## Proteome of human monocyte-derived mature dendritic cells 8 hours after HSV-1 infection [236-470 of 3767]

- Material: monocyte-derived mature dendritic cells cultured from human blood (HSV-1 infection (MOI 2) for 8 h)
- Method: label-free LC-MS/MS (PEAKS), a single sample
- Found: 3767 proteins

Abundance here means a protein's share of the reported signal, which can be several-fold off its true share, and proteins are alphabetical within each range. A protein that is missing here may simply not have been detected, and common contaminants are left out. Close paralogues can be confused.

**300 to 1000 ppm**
Symbol	Protein id	Description	Matched species
ACAA2	P42765	3-ketoacyl-CoA thiolase, mitochondrial	Homo sapiens
ACOT9	Q9Y305	Acyl-coenzyme A thioesterase 9, mitochondrial	Homo sapiens
ACTR1A	P61163	Alpha-centractin	Homo sapiens
ADPGK	Q9BRR6	ADP-dependent glucokinase	Homo sapiens
AHCY	P23526	Adenosylhomocysteinase	Homo sapiens
AKR1A1	P14550	Aldo-keto reductase family 1 member A1	Homo sapiens
ALDH1A2	O94788	Retinal dehydrogenase 2	Homo sapiens
ANP32B	Q92688	Acidic leucine-rich nuclear phosphoprotein 32 family member B	Homo sapiens
ANXA7	P20073	Annexin A7	Homo sapiens
APMAP	Q9HDC9	Adipocyte plasma membrane-associated protein	Homo sapiens
APRT	P07741	Adenine phosphoribosyltransferase	Homo sapiens
ARAP1	E7EU13	Arf-GAP with Rho-GAP domain ANK repeat and PH domain-containing protein 1	Homo sapiens
ARCN1	B0YIW6	Archain 1 isoform CRA_a	Homo sapiens
ARL6IP5	O75915	PRA1 family protein 3	Homo sapiens
ARL8B	Q9NVJ2	ADP-ribosylation factor-like protein 8B	Homo sapiens
ATP1A1	P05023	Sodium/potassium-transporting ATPase subunit alpha-1	Homo sapiens
ATP5F1C	P36542	ATP synthase F(1) complex subunit gamma, mitochondrial	Homo sapiens
ATP5PB	P24539	ATP synthase peripheral stalk subunit b, mitochondrial	Homo sapiens
ATP5PD	O75947	ATP synthase peripheral stalk subunit d, mitochondrial	Homo sapiens
ATP5PO	P48047	ATP synthase peripheral stalk subunit OSCP, mitochondrial	Homo sapiens
ATP6V1B2	P21281	V-type proton ATPase subunit B, brain isoform	Homo sapiens
BCAP31	P51572	B-cell receptor-associated protein 31	Homo sapiens
BID	P55957	BH3-interacting domain death agonist	Homo sapiens
BLVRA	P53004	Biliverdin reductase A	Homo sapiens
BPNT1	O95861	3'(2'),5'-bisphosphate nucleotidase 1	Homo sapiens
C1QBP	Q07021	Complement component 1 Q subcomponent-binding protein, mitochondrial	Homo sapiens
CA2	P00918	Carbonic anhydrase 2	Homo sapiens
CACYBP	Q9HB71	Calcyclin-binding protein	Homo sapiens
CAPNS1	P04632	Calpain small subunit 1	Homo sapiens
CAPZA2	P47755	F-actin-capping protein subunit alpha-2	Homo sapiens
CCT5	E9PCA1	T-complex protein 1 subunit epsilon	Homo sapiens
CCT6A	P40227	T-complex protein 1 subunit zeta	Homo sapiens
CCT8	P50990	T-complex protein 1 subunit theta	Homo sapiens
CD40	P25942	Tumor necrosis factor receptor superfamily member 5	Homo sapiens
CD9	A6NNI4	Tetraspanin	Homo sapiens
CLIC4	Q9Y696	Chloride intracellular channel protein 4	Homo sapiens
COPE	O14579	Coatomer subunit epsilon	Homo sapiens
COPG1	Q9Y678	Coatomer subunit gamma-1	Homo sapiens
CORO1B	Q9BR76	Coronin-1B	Homo sapiens
COX5B	P10606	Cytochrome c oxidase subunit 5B, mitochondrial	Homo sapiens
COX6B1	P14854	Cytochrome c oxidase subunit 6B1	Homo sapiens
COX7A2	P14406	Cytochrome c oxidase subunit 7A2, mitochondrial	Homo sapiens
CPSF6	Q16630	Cleavage and polyadenylation specificity factor subunit 6	Homo sapiens
CS	B4DJV2	Citrate synthase	Homo sapiens
CYB5R3	P00387	NADH-cytochrome b5 reductase 3	Homo sapiens
CYRIA	Q9H0Q0	CYFIP-related Rac1 interactor A	Homo sapiens
DBP	P04296	Major DNA-binding protein	Human herpesvirus 1
DDOST	A0A0C4DGS1	Dolichyl-diphosphooligosaccharide--protein glycosyltransferase 48 kDa subunit	Homo sapiens
DDT	P30046	D-dopachrome decarboxylase	Homo sapiens
DECR1	Q16698	2,4-dienoyl-CoA reductase [(3E)-enoyl-CoA-producing], mitochondrial	Homo sapiens
DNAJB11	Q9UBS4	DnaJ homolog subfamily B member 11	Homo sapiens
DYNC1H1	Q14204	Cytoplasmic dynein 1 heavy chain 1	Homo sapiens
EEF1B2	P24534	Elongation factor 1-beta	Homo sapiens
EHD4	Q9H223	EH domain-containing protein 4	Homo sapiens
EIF4H	Q15056	Eukaryotic translation initiation factor 4H	Homo sapiens
EPRS1	P07814	Bifunctional glutamate/proline--tRNA ligase	Homo sapiens
ERAP1	Q9NZ08	Endoplasmic reticulum aminopeptidase 1	Homo sapiens
ERO1A	Q96HE7	ERO1-like protein alpha	Homo sapiens
ESYT1	Q9BSJ8	Extended synaptotagmin-1	Homo sapiens
ESYT2	A0A087WXU3	Extended synaptotagmin-2	Homo sapiens
EVL	Q9UI08	Ena/VASP-like protein	Homo sapiens
EZR	E7EQR4	Ezrin	Homo sapiens
FDPS	P14324	Farnesyl pyrophosphate synthase	Homo sapiens
FH	P07954	Fumarate hydratase, mitochondrial	Homo sapiens
FLII	Q13045	Protein flightless-1 homolog	Homo sapiens
FYCO1	Q9BQS8	FYVE and coiled-coil domain-containing protein 1	Homo sapiens
gD	Q69091	Envelope glycoprotein D	Human herpesvirus 1
GDI1	P31150	Rab GDP dissociation inhibitor alpha	Homo sapiens
GFPT1	Q06210	Glutamine--fructose-6-phosphate aminotransferase [isomerizing] 1	Homo sapiens
GLS	O94925	Glutaminase kidney isoform, mitochondrial	Homo sapiens
GLUD1	P00367	Glutamate dehydrogenase 1, mitochondrial	Homo sapiens
GNB1	P62873	Guanine nucleotide-binding protein G(I)/G(S)/G(T) subunit beta-1	Homo sapiens
GPX1	A0A087WUQ6	Glutathione peroxidase	Homo sapiens
GSTK1	Q9Y2Q3	Glutathione S-transferase kappa 1	Homo sapiens
HCLS1	P14317	Hematopoietic lineage cell-specific protein	Homo sapiens
HDGF	P51858	Hepatoma-derived growth factor	Homo sapiens
HINT1	P49773	Adenosine 5'-monophosphoramidase HINT1	Homo sapiens
HK3	P52790	Hexokinase-3	Homo sapiens
HLA-DQB1	P01920	HLA class II histocompatibility antigen, DQ beta 1 chain	Homo sapiens
HNRNPA0	Q13151	Heterogeneous nuclear ribonucleoprotein A0	Homo sapiens
HNRNPDL	A0A087WUK2	Heterogeneous nuclear ribonucleoprotein D-like	Homo sapiens
HNRNPH1	G8JLB6	Heterogeneous nuclear ribonucleoprotein H	Homo sapiens
HNRNPK	P61978	Heterogeneous nuclear ribonucleoprotein K	Homo sapiens
HNRNPM	P52272	Heterogeneous nuclear ribonucleoprotein M	Homo sapiens
HNRNPR	O43390	Heterogeneous nuclear ribonucleoprotein R	Homo sapiens
HSPA4	P34932	Heat shock 70 kDa protein 4	Homo sapiens
HSPA9	P38646	Stress-70 protein, mitochondrial	Homo sapiens
HSPB1	P04792	Heat shock protein beta-1	Homo sapiens
HSPE1	P61604	10 kDa heat shock protein, mitochondrial	Homo sapiens
HSPH1	Q92598	Heat shock protein 105 kDa	Homo sapiens
ICP0	P08393	E3 ubiquitin-protein ligase ICP0	Human herpesvirus 1
ICP4	P08392	Major viral transcription factor ICP4	Human herpesvirus 1
IDH2	P48735	Isocitrate dehydrogenase [NADP], mitochondrial	Homo sapiens
IFI30	P13284	Gamma-interferon-inducible lysosomal thiol reductase	Homo sapiens
IL4I1	Q96RQ9	L-amino-acid oxidase	Homo sapiens
ILF2	Q12905	Interleukin enhancer-binding factor 2	Homo sapiens
ILF3	Q12906	Interleukin enhancer-binding factor 3	Homo sapiens
IQGAP1	A0A0J9YXZ5	Ras GTPase-activating-like protein IQGAP1	Homo sapiens
KHSRP	Q92945	Far upstream element-binding protein 2	Homo sapiens
KYNU	Q16719	Kynureninase	Homo sapiens
LACTB	P83111	Serine beta-lactamase-like protein LACTB, mitochondrial	Homo sapiens
LAMP1	P11279	Lysosome-associated membrane glycoprotein 1	Homo sapiens
LAMP3	Q9UQV4	Lysosome-associated membrane glycoprotein 3	Homo sapiens
LMAN2	Q12907	Vesicular integral-membrane protein VIP36	Homo sapiens
LMNB1	E9PBF6	Lamin-B1	Homo sapiens
LOC102724023	A0A0B4J2D5	Uncharacterized protein	Homo sapiens
LRRC59	Q96AG4	Leucine-rich repeat-containing protein 59	Homo sapiens
LRRFIP1	Q32MZ4	Leucine-rich repeat flightless-interacting protein 1	Homo sapiens
LTA4H	P09960	Leukotriene A-4 hydrolase	Homo sapiens
LY75	O60449	Lymphocyte antigen 75	Homo sapiens
M6PR	P20645	Cation-dependent mannose-6-phosphate receptor	Homo sapiens
MACROH2A1	O75367	Core histone macro-H2A.1	Homo sapiens
MAN2B1	O00754	Lysosomal alpha-mannosidase	Homo sapiens
MANF	P55145	Mesencephalic astrocyte-derived neurotrophic factor	Homo sapiens
MAOA	P21397	Amine oxidase [flavin-containing] A	Homo sapiens
MAPK1	P28482	Mitogen-activated protein kinase 1	Homo sapiens
MAPRE1	Q15691	Microtubule-associated protein RP/EB family member 1	Homo sapiens
MARCKS	P29966	Myristoylated alanine-rich C-kinase substrate	Homo sapiens
MCP	P06491	Major capsid protein	Human herpesvirus 1
MIF	P14174	Macrophage migration inhibitory factor	Homo sapiens
MNDA	P41218	Myeloid cell nuclear differentiation antigen	Homo sapiens
MTPN	P58546	Myotrophin	Homo sapiens
MVP	Q14764	Major vault protein	Homo sapiens
MYDGF	Q969H8	Myeloid-derived growth factor	Homo sapiens
MYO1G	B0I1T2	Unconventional myosin-Ig	Homo sapiens
NACA	E9PAV3	Nascent polypeptide-associated complex subunit alpha, muscle-specific form	Homo sapiens
NANS	Q9NR45	N-acetylneuraminate-9-phosphate synthase	Homo sapiens
NCCRP1	Q6ZVX7	F-box only protein 50	Homo sapiens
NCL	P19338	Nucleolin	Homo sapiens
NEC2	P10218	Nuclear egress protein 2	Human herpesvirus 1
NECAP2	Q9NVZ3	Adaptin ear-binding coat-associated protein 2	Homo sapiens
NFKB1	P19838	Nuclear factor NF-kappa-B p105 subunit	Homo sapiens
NIBAN1	Q9BZQ8	Protein Niban 1	Homo sapiens
NME1-NME2	Q32Q12	Nucleoside diphosphate kinase	Homo sapiens
NMES1	Q9C002	Normal mucosa of esophagus-specific gene 1 protein	Homo sapiens
NPC2	P61916	NPC intracellular cholesterol transporter 2	Homo sapiens
NUTF2	P61970	Nuclear transport factor 2	Homo sapiens
OTUB1	Q96FW1	Ubiquitin thioesterase OTUB1	Homo sapiens
PABPC1	A0A087WTT1	Polyadenylate-binding protein	Homo sapiens
PAK2	Q13177	Serine/threonine-protein kinase PAK 2	Homo sapiens
PALLD	Q8WX93	Palladin	Homo sapiens
PFKL	P17858	ATP-dependent 6-phosphofructokinase, liver type	Homo sapiens
PFKP	Q01813	ATP-dependent 6-phosphofructokinase, platelet type	Homo sapiens
PGLS	O95336	6-phosphogluconolactonase	Homo sapiens
PGM2	Q96G03	Phosphopentomutase	Homo sapiens
PLIN3	O60664	Perilipin-3	Homo sapiens
PNP	P00491	Purine nucleoside phosphorylase	Homo sapiens
PPA1	Q15181	Inorganic pyrophosphatase	Homo sapiens
PPP2R1A	P30153	Serine/threonine-protein phosphatase 2A 65 kDa regulatory subunit A alpha isoform	Homo sapiens
PRDX5	P30044	Peroxiredoxin-5, mitochondrial	Homo sapiens
PSMA1	P25786	Proteasome subunit alpha type-1	Homo sapiens
PSMA2	A0A024RA52	Proteasome subunit alpha type	Homo sapiens
PSMA4	P25789	Proteasome subunit alpha type-4	Homo sapiens
PSMA6	P60900	Proteasome subunit alpha type-6	Homo sapiens
PSMA7	O14818	Proteasome subunit alpha type-7	Homo sapiens
PSMB1	P20618	Proteasome subunit beta type-1	Homo sapiens
PSMB4	P28070	Proteasome subunit beta type-4	Homo sapiens
PTPN1	P18031	Tyrosine-protein phosphatase non-receptor type 1	Homo sapiens
PTPN6	P29350	Tyrosine-protein phosphatase non-receptor type 6	Homo sapiens
PYCARD	Q9ULZ3	Apoptosis-associated speck-like protein containing a CARD	Homo sapiens
RAB14	P61106	Ras-related protein Rab-14	Homo sapiens
RAB1A	P62820	Ras-related protein Rab-1A	Homo sapiens
RAB5C	P51148	Ras-related protein Rab-5C	Homo sapiens
RAB8B	Q92930	Ras-related protein Rab-8B	Homo sapiens
RAC1	P63000	Ras-related C3 botulinum toxin substrate 1	Homo sapiens
RBM3	P98179	RNA-binding protein 3	Homo sapiens
RFTN1	Q14699	Raftlin	Homo sapiens
RHOA	P61586	Transforming protein RhoA	Homo sapiens
RNPEP	Q9H4A4	Aminopeptidase B	Homo sapiens
RPL10	P27635	Large ribosomal subunit protein uL16	Homo sapiens
RPL12	P30050	Large ribosomal subunit protein uL11	Homo sapiens
RPL13	P26373	Large ribosomal subunit protein eL13	Homo sapiens
RPL14	E7EPB3	60S ribosomal protein L14	Homo sapiens
RPL17	A0A087WXM6	60S ribosomal protein L17	Homo sapiens
RPL18	G3V203	60S ribosomal protein L18	Homo sapiens
RPL22	P35268	Large ribosomal subunit protein eL22	Homo sapiens
RPL23A	P62750	Large ribosomal subunit protein uL23	Homo sapiens
RPL27	P61353	Large ribosomal subunit protein eL27	Homo sapiens
RPL4	P36578	Large ribosomal subunit protein uL4	Homo sapiens
RPL5	P46777	Large ribosomal subunit protein uL18	Homo sapiens
RPL7	P18124	Large ribosomal subunit protein uL30	Homo sapiens
RPL7A	P62424	Large ribosomal subunit protein eL8	Homo sapiens
RPN1	P04843	Dolichyl-diphosphooligosaccharide--protein glycosyltransferase subunit 1	Homo sapiens
RPN2	P04844	Dolichyl-diphosphooligosaccharide--protein glycosyltransferase subunit 2	Homo sapiens
RPS11	P62280	Small ribosomal subunit protein uS17	Homo sapiens
RPS2	P15880	Small ribosomal subunit protein uS5	Homo sapiens
RPS24	P62847	Small ribosomal subunit protein eS24	Homo sapiens
RPS25	P62851	Small ribosomal subunit protein eS25	Homo sapiens
RPS3A	P61247	Small ribosomal subunit protein eS1	Homo sapiens
RPS4X	P62701	Small ribosomal subunit protein eS4, X isoform	Homo sapiens
RPS5	M0R0F0	40S ribosomal protein S5	Homo sapiens
RPS7	P62081	Small ribosomal subunit protein eS7	Homo sapiens
RPS9	A0A024R4M0	40S ribosomal protein S9	Homo sapiens
SAMSN1	Q9NSI8	SAM domain-containing protein SAMSN-1	Homo sapiens
SDHA	D6RFM5	Succinate dehydrogenase [ubiquinone] flavoprotein subunit mitochondrial	Homo sapiens
SEC22B	O75396	Vesicle-trafficking protein SEC22b	Homo sapiens
SEPTIN2	Q15019	Septin-2	Homo sapiens
SEPTIN7	Q16181	Septin-7	Homo sapiens
SERPINB6	A0A024QZX5	Serpin B6	Homo sapiens
SERPINB9	P50453	Serpin B9	Homo sapiens
SFPQ	P23246	Splicing factor, proline- and glutamine-rich	Homo sapiens
SH3BGRL	O75368	Adapter SH3BGRL	Homo sapiens
SNRPB	P14678	Small nuclear ribonucleoprotein-associated proteins B and B'	Homo sapiens
SNRPD3	P62318	Small nuclear ribonucleoprotein Sm D3	Homo sapiens
SOD1	P00441	Superoxide dismutase [Cu-Zn]	Homo sapiens
SRSF1	Q07955	Serine/arginine-rich splicing factor 1	Homo sapiens
SRSF3	A0A087X2D0	Serine/arginine-rich-splicing factor 3	Homo sapiens
ST13	P50502	Hsc70-interacting protein	Homo sapiens
STXBP2	Q15833	Syntaxin-binding protein 2	Homo sapiens
TAMALIN	Q7Z6J2	Protein TAMALIN	Homo sapiens
TAP1	Q03518	Antigen peptide transporter 1	Homo sapiens
TCP1	P17987	T-complex protein 1 subunit alpha	Homo sapiens
TMED10	P49755	Transmembrane emp24 domain-containing protein 10	Homo sapiens
TPP1	O14773	Tripeptidyl-peptidase 1	Homo sapiens
TPT1	P13693	Translationally-controlled tumor protein	Homo sapiens
TRIP10	Q15642	Cdc42-interacting protein 4	Homo sapiens
TUBA1C	Q9BQE3	Tubulin alpha-1C chain	Homo sapiens
TXNDC17	Q9BRA2	Thioredoxin domain-containing protein 17	Homo sapiens
TXNRD1	A0A087WSY9	Thioredoxin reductase 1 cytoplasmic	Homo sapiens
UBE2D2	D6RFM0	Ubiquitin-conjugating enzyme E2 D2	Homo sapiens
UBE2L3	P68036	Ubiquitin-conjugating enzyme E2 L3	Homo sapiens
UGP2	A0A087WYS1	UTP--glucose-1-phosphate uridylyltransferase	Homo sapiens
UL37	P10221	Inner tegument protein	Human herpesvirus 1
UL42	P10226	DNA polymerase processivity factor	Human herpesvirus 1
UL48	P06492	Tegument protein VP16	Human herpesvirus 1
UL54	P10238	mRNA export factor	Human herpesvirus 1
UQCRC1	P31930	Cytochrome b-c1 complex subunit 1, mitochondrial	Homo sapiens
UQCRC2	P22695	Cytochrome b-c1 complex subunit 2, mitochondrial	Homo sapiens
VASP	P50552	Vasodilator-stimulated phosphoprotein	Homo sapiens
VCL	Q5JQ13	Vinculin	Homo sapiens
VPS26A	O75436	Vacuolar protein sorting-associated protein 26A	Homo sapiens
VPS35	Q96QK1	Vacuolar protein sorting-associated protein 35	Homo sapiens
WAS	P42768	Actin nucleation-promoting factor WAS	Homo sapiens
XRCC6	P12956	X-ray repair cross-complementing protein 6	Homo sapiens
YWHAH	Q04917	14-3-3 protein eta	Homo sapiens